**Mus musculus Slc5a10, Sodium/mannose cotransporter SLC5A10**

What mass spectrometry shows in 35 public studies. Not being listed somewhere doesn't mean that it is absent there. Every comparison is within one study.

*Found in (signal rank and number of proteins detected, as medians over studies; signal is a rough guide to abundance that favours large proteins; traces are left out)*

urine: #420 of 1300 (2 studies, 220 to 620)
kidney: #1100 of 4800 (26 studies, middle half 840 to 1500)
kidney cortex: #790 of 1700 (1 study)
kidney tubules: #2100 of 6100 (2 studies)
glomerulus: #2300 of 4200 (1 study)
kidney glomerulus: #6000 of 8800 (1 study)

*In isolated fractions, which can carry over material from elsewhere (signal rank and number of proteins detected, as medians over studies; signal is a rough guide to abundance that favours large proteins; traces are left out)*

kidney, integral membranes: #320 of 1700 (1 study)
kidney, extracted fraction: #450 of 2300 (1 study)

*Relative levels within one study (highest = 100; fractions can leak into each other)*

kidney 100, liver 2, brain 1
kidney 100
kidney 100, liver 14, brain 10

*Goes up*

kidney of C57BL/6J mice | 4 weeks vs 1 week of age | 3.1-fold (n=10)
kidney of adult mice | high-fat diet vs standard diet, in wild-type mice | 1.6-fold (n=4)

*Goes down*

kidney of adult mice | unilateral ureteral obstruction vs sham operation | 19-fold (n=5)
kidney of mice with hepatocyte-specific Uox deletion and control mice | liver-specific Uox knockout vs control | 2-fold (n=6)

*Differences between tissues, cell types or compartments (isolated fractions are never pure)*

Mus musculus | kidney vs brain | 110-fold higher (n=2)
Mus musculus | kidney vs brain | 10-fold higher (n=2)
Mus musculus | liver vs brain | 1.5-fold higher (n=2)
Mus musculus | lung vs kidney | quantified only in kidney (n=3)